Title: Mus musculus Rab18, Ras-related protein Rab-18 (entries 1 to 237 of 475)

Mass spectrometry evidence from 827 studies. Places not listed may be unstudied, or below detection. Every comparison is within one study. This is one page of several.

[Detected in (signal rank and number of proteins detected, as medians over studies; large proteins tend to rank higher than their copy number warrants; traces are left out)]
- CLU177 cells | #130 of 4100 (1 study)
- adipose tissue | #420 of 6500 (1 study)
- mammary xenograft tumor (Homo sapiens with Mus musculus) | #480 of 8100 (1 study)
- tenocytes | #440 of 6200 (1 study)
- nucleus pulposus | #420 of 4300 (1 study)
- pluripotent stem cells | #540 of 7000 (1 study)
- spinal cord macrophages | #610 of 8400 (1 study)
- hepatoma cells | #640 of 8600 (1 study)
- inhibitory forebrain neurons | #440 of 3800 (1 study)
- KP-1 cells | #440 of 3600 (1 study)
- thoracic aorta | #660 of 7900 (1 study)
- MEF cells | #540 of 5100 (1 study)
- small intestine | #560 of 5200 (3 studies, 490 to 1600)
- GT1-7 cells | #480 of 3700 (1 study)
- splenic red pulp macrophages | #640 of 6400 (1 study)
- round spermatids | #630 of 6100 (2 studies, 620 to 650)
- kidney glomerulus | #770 of 8800 (1 study)
- KPK cells | #500 of 3700 (1 study)
- neuroblastoma tumor | #750 of 8200 (2 studies, 400 to 1100)
- ML-1 cells | #700 of 7000 (1 study)
- C2C12 cells | #720 of 7200 (1 study)
- late 2-cell embryo | #620 of 5200 (2 studies, 600 to 630)
- cardiac outflow tract | #680 of 6200 (1 study)
- Neuro-2a cells | #630 of 5200 (4 studies, 490 to 1200)
- pancreatic islets | #670 of 5700 (6 studies, 370 to 1700)
- gonadal adipose tissue | #710 of 6400 (1 study)
- forebrain excitatory neurons | #610 of 4700 (1 study)
- macrophages | #670 of 5500 (2 studies, 610 to 730)
- paw skin | #760 of 6900 (2 studies, 680 to 830)
- mixed forebrain culture | #520 of 3300 (1 study)
- ventral tegmental area | #520 of 3200 (1 study)
- colon epithelium (Mus musculus with Citrobacter rodentium) | #730 of 6300 (1 study)
- liver sinusoidal endothelial cells | #740 of 6500 (1 study)
- tendon | #500 of 3000 (2 studies, 330 to 680)
- embryo | #690 of 5400 (2 studies, 360 to 1000)
- late 1-cell embryo | #680 of 5200 (2 studies, 650 to 700)
- alveolar macrophages | #600 of 4000 (1 study)
- cancer-associated fibroblasts | #700 of 5500 (1 study)
- peritoneal macrophages | #780 of 6800 (1 study)
- primary neurons | #910 of 9200 (1 study)
- lung fibroblasts | #800 of 7100 (1 study)
- small cell lung cancer cells | #720 of 5700 (1 study)
- dorsal root ganglion | #850 of 7900 (3 studies, 750 to 1200)
- hematopoietic progenitor cells | #780 of 6600 (1 study)
- pancreas | #820 of 7000 (3 studies, 580 to 870)
- sciatic nerve | #780 of 6400 (5 studies, 620 to 1100)
- superior mesenteric artery | #480 of 2400 (1 study)
- cultured microglia | #820 of 7000 (1 study)
- subcutaneous adipose tissue | #770 of 6200 (2 studies, 580 to 960)
- C2C12 myotubes | #600 of 3700 (4 studies, 470 to 810)
- microglia | #740 of 5600 (10 studies, middle half 530 to 1100)
- pancreatic epithelial cells | #730 of 5400 (1 study)
- bone marrow-derived macrophages (Mus musculus with Mycobacterium avium) | #460 of 2100 (1 study)
- subcutaneous white adipose tissue | #780 of 6100 (3 studies, 670 to 960)
- intestinal epithelial cells | #850 of 7300 (1 study)
- visceral adipose tissue | #790 of 6300 (2 studies, 680 to 910)
- cerebral microvessels | #480 of 2300 (1 study)
- Paneth cells | #690 of 4600 (1 study)
- pericytes | #730 of 5000 (1 study)
- Paneth cells (Mus musculus with Salmonella enterica) | #700 of 4600 (1 study)
- brainstem | #720 of 5000 (2 studies, 690 to 760)
- MII oocytes | #740 of 5200 (3 studies, 680 to 1000)
- midbrain | #740 of 5100 (1 study)
- soleus muscle | #630 of 3500 (8 studies, middle half 600 to 720)
- calvarial osteoblasts | #740 of 4800 (1 study)
- epididymal white adipose tissue | #750 of 4800 (5 studies, 580 to 1600)
- gastric epithelial cells | #720 of 4400 (1 study)
- neural retina | #860 of 6200 (2 studies, 830 to 890)
- embryo head | #950 of 7400 (1 study)
- kidney tubules | #860 of 6100 (2 studies, 840 to 890)
- somites | #970 of 7500 (1 study)
- pancreatic cancer organoids | #800 of 5100 (1 study)
- cortical neurons | #780 of 4900 (9 studies, middle half 630 to 1500)
- brown adipose tissue | #700 of 3800 (12 studies, middle half 510 to 840)
- testis | #840 of 5500 (8 studies, middle half 740 to 920)
- stomach | #990 of 7700 (3 studies, 850 to 1200)
- thymus | #1000 of 7800 (3 studies, 880 to 1900)
- spinal cord neural stem cells | #840 of 5400 (1 study)
- forebrain | #990 of 7600 (1 study)
- germinal vesicle oocytes | #710 of 3800 (2 studies, 650 to 770)
- J774A.1 cells | #890 of 5900 (1 study)
- prefrontal cortex | #870 of 5600 (4 studies, 720 to 1400)
- embryonic fibroblasts | #820 of 5000 (25 studies, middle half 610 to 1100)
- 4-cell embryo | #530 of 2000 (3 studies, 520 to 860)
- bone marrow-derived dendritic cells (Mus musculus with Murine coronavirus) | #590 of 2600 (1 study)
- cortical thymic epithelial cells | #640 of 2900 (1 study)
- gonadal white adipocytes | #1000 of 7600 (1 study)
- marginal zone B cells | #820 of 4900 (1 study)
- splenic marginal zone B cells | #830 of 4900 (1 study)
- extensor digitorum longus muscle | #690 of 3400 (2 studies, 630 to 760)
- Hoxb8-derived macrophages | #860 of 5100 (2 studies, 700 to 1000)
- small intestine epithelium | #780 of 4200 (2 studies, 730 to 840)
- anterior presomitic mesoderm | #1000 of 7500 (1 study)
- glomeruli | #1200 of 9700 (1 study)
- brain endothelial cells | #800 of 4300 (5 studies, 490 to 1000)
- back skin dermis | #530 of 1900 (1 study)
- flexor digitorum brevis muscle | #500 of 1700 (1 study)
- cornea | #420 of 1100 (1 study)
- muscle stem cells | #960 of 5900 (2 studies, 730 to 1200)
- liver-recruited macrophages | #850 of 4600 (1 study)
- TtT/GF cells | #560 of 2000 (1 study)
- astrocytes | #1100 of 6800 (2 studies, 590 to 1500)
- aorta | #810 of 4000 (4 studies, 620 to 1000)
- ovary | #1100 of 6900 (2 studies, 680 to 1400)
- corpus callosum | #920 of 5100 (2 studies, 740 to 1100)
- mini-oocytes | #1000 of 6000 (1 study)
- lymph node fibroblastic reticular cells | #680 of 2800 (1 study)
- frontal cortex | #850 of 4200 (3 studies, 600 to 1400)
- spleen | #1100 of 6600 (11 studies, middle half 950 to 1300)
- skin fibroblasts | #960 of 5400 (1 study)
- MIN6 cells | #1000 of 5600 (2 studies, 730 to 1300)
- bone marrow-derived macrophages | #870 of 4300 (12 studies, middle half 560 to 1100)
- posterior presomitic mesoderm | #1200 of 7400 (1 study)
- embryonic cerebral cortex | #1100 of 6200 (2 studies, 780 to 1300)
- aortic root | #660 of 2400 (1 study)
- bone marrow-derived dendritic cells | #720 of 2900 (2 studies, 580 to 870)
- diaphragm | #1100 of 6100 (1 study)
- Hepa 1-6 cells | #1100 of 6100 (2 studies, 950 to 1200)
- cultured hippocampal neurons | #910 of 4400 (1 study)
- mast cells | #1100 of 6600 (1 study)
- NIH-3T3 cells | #950 of 4900 (7 studies, 480 to 2200)
- left ventricle | #940 of 4700 (6 studies, 510 to 1800)
- leukemia stem cells | #1100 of 6100 (2 studies, 890 to 1300)
- right atrium | #1000 of 5500 (2 studies, 520 to 1500)
- lung | #980 of 5000 (21 studies, middle half 870 to 1400)
- naive CD4+ T cells | #860 of 3800 (3 studies, 650 to 1500)
- primary myoblasts | #1000 of 5000 (2 studies, 840 to 1200)
- dentate gyrus | #870 of 3800 (2 studies, 620 to 1100)
- large intestine | #1200 of 7300 (1 study)
- cecal submucosal edema | #640 of 2100 (1 study)
- lens fiber cells | #680 of 2300 (1 study)
- hippocampus | #930 of 4300 (42 studies, middle half 720 to 1100)
- 3T3-L1 adipocytes | #780 of 3000 (1 study)
- striatum | #1000 of 5100 (9 studies, middle half 850 to 1200)
- peritoneal mast cells | #990 of 4700 (1 study)
- IMG microglial cells | #1300 of 7700 (2 studies, 1200 to 1300)
- kidney | #1000 of 5100 (26 studies, middle half 890 to 1200)
- granulosa cells | #820 of 3200 (1 study)
- back skin | #870 of 3600 (1 study)
- liver | #990 of 4600 (92 studies, middle half 870 to 1300)
- LLC cells | #1100 of 5500 (1 study)
- BMA3.1A7 cells | #1100 of 5500 (1 study)
- spinal cord | #840 of 3300 (6 studies, 590 to 1600)
- hippocampal neurons | #1300 of 7300 (2 studies, 660 to 1800)
- EpH4 cells | #620 of 1800 (1 study)
- B cells | #1100 of 6000 (3 studies, 390 to 3200)
- cerebral cortex | #1000 of 5000 (13 studies, middle half 940 to 1300)
- cerebellum | #1000 of 4500 (10 studies, middle half 780 to 1200)
- prostate | #830 of 3100 (2 studies, 740 to 930)
- spermatogonia | #1200 of 5900 (2 studies, 1100 to 1200)
- left atrium | #1100 of 5300 (2 studies, 510 to 1700)
- hypothalamus | #940 of 3900 (9 studies, middle half 700 to 1000)
- spleen B cells | #1200 of 5900 (2 studies, 1100 to 1200)
- skeletal muscle | #870 of 3300 (15 studies, middle half 720 to 1200)
- cortical cultures | #990 of 4200 (1 study)
- CT26 cells | #700 of 2100 (1 study)
- bEnd.3 cells | #1100 of 5300 (2 studies, 970 to 1300)
- 2-cell embryo | #660 of 1800 (2 studies, 500 to 820)
- neural progenitor cells | #970 of 4000 (2 studies, 740 to 1200)
- glomerular endothelial cells | #970 of 4000 (1 study)
- cortical projection neurons | #580 of 1400 (1 study)
- cortical cultures (Mus musculus with Human alphaherpesvirus 1) | #990 of 4100 (1 study)
- hepatocytes | #970 of 3900 (5 studies, 380 to 2300)
- right ventricle | #1100 of 4800 (4 studies, 510 to 1800)
- glomerulus | #1000 of 4200 (5 studies, 470 to 1700)
- T cells | #1100 of 5100 (4 studies, 940 to 1400)
- blood myeloid cells | #1200 of 6000 (1 study)
- RAW264.7 cells | #1100 of 4900 (5 studies, 860 to 1400)
- Y1 cells | #920 of 3400 (1 study)
- pancreatic cancer cells | #1300 of 7100 (1 study)
- skeletal muscle fibers | #610 of 1500 (3 studies, 300 to 890)
- cortex | #1000 of 4200 (3 studies, 360 to 1200)
- neocortex | #1100 of 5100 (1 study)
- MutuDC cells | #1300 of 6400 (1 study)
- type II pneumocytes | #640 of 1600 (1 study)
- NCU10K cells | #960 of 3600 (1 study)
- embryonic stem cells | #1100 of 5000 (25 studies, middle half 1000 to 1300)
- cortical astrocytes | #1000 of 3900 (2 studies, 600 to 1400)
- full-grown oocytes | #910 of 3200 (2 studies, 690 to 1100)
- brain | #1100 of 4400 (43 studies, middle half 870 to 1300)
- skin | #830 of 2600 (4 studies, 500 to 1000)
- MPC3 cells | #820 of 2500 (1 study)
- Hoxb8-FL cells | #830 of 2600 (1 study)
- activated B cells | #1400 of 7800 (2 studies, 1400 to 1500)
- sublingual gland | #1000 of 3900 (1 study)
- intestinal organoids | #1100 of 4600 (3 studies, 690 to 1500)
- thalamus | #1200 of 5200 (2 studies, 880 to 1500)
- saliva | #870 of 2700 (1 study)
- intestinal crypt (Paneth cell-enriched) | #530 of 1000 (1 study)
- retina | #1000 of 3800 (14 studies, middle half 770 to 1300)
- γδT17 cells | #1300 of 6100 (1 study)
- B16 cells | #1300 of 5600 (1 study)
- blastocyst | #1100 of 4300 (4 studies, 490 to 2300)
- AML12 cells | #1100 of 4100 (3 studies, 550 to 1100)
- alveolar type 2 cells | #1100 of 3700 (1 study)
- colon epithelial cells | #1200 of 4700 (5 studies, 550 to 1400)
- 8-cell embryo | #750 of 1900 (4 studies, 690 to 1400)
- colon | #1000 of 3400 (11 studies, middle half 880 to 1100)
- gastrocnemius muscle | #960 of 3100 (6 studies, 860 to 1200)
- cardiomyocytes | #750 of 1800 (3 studies, 420 to 980)
- cytotoxic T cells | #1400 of 6600 (5 studies, 1300 to 1500)
- ear dermis | #780 of 2000 (1 study)
- quadriceps muscle | #990 of 3100 (3 studies, 970 to 990)
- podocytes | #1300 of 5500 (2 studies, 1100 to 1500)
- morula | #1000 of 3300 (3 studies, 890 to 1200)
- tibialis anterior muscle | #800 of 2000 (3 studies, 450 to 840)
- preosteoclasts | #1300 of 5600 (1 study)
- tail tendon | #880 of 2300 (1 study)
- head | #1400 of 5800 (1 study)
- 1-cell embryo | #820 of 2000 (2 studies, 680 to 960)
- calvaria | #1200 of 4600 (1 study)
- muscle satellite cells | #950 of 2700 (1 study)
- mesangial cells | #1100 of 3500 (1 study)
- CD8+ T cells | #1500 of 6500 (14 studies, middle half 1200 to 1700)
- nucleus accumbens | #760 of 1700 (4 studies, 580 to 830)
- natural killer cells | #1300 of 4600 (1 study)
- cardiac endothelial cells | #860 of 2100 (1 study)
- cortical GFP-negative cells | #1200 of 3900 (2 studies, 960 to 1400)
- mIMCD-3 cells | #1300 of 5100 (2 studies, 920 to 1700)
- intestine | #1500 of 6000 (4 studies, 550 to 2200)
- BV-2 cells | #1500 of 6100 (4 studies, 1200 to 2300)
- neural stem cells | #1200 of 4000 (3 studies, 660 to 1800)
- blood basophils | #1100 of 3700 (1 study)
- forepaw | #1100 of 3500 (1 study)
- lung neutrophils | #1200 of 4000 (2 studies, 1100 to 1300)
- jejunum | #1400 of 5400 (3 studies, 1000 to 2100)
- small mesenteric artery | #620 of 1100 (1 study)
- peritoneal exudate cells | #1300 of 4700 (1 study)
- metaphase II oocytes | #780 of 1600 (1 study)
- cone photoreceptors | #640 of 1100 (1 study)
- cortico-hippocampal neurons | #1200 of 3800 (1 study)
- fibroblasts | #1500 of 6400 (2 studies, 1400 to 1700)
- naive CD8+ T cells | #1300 of 4700 (2 studies, 1300 to 1400)
- Pfa1 cells | #1200 of 4100 (1 study)
- submandibular gland | #1200 of 3900 (1 study)
- rectus femoris muscle | #1000 of 2700 (1 study)
- spinal cord stem cell cultures | #1400 of 4900 (1 study)